**Sus scrofa JUNB, Transcription factor JunB**

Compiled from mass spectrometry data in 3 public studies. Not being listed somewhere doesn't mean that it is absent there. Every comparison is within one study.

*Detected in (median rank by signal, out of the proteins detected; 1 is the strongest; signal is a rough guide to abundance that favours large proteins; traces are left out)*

- endometrium  rank 2000 of 5100 (1 study)
- pancreatic ductal organoids  rank 3000 of 8300 (1 study)
- anterior pituitary cells  rank 4000 of 6400 (1 study)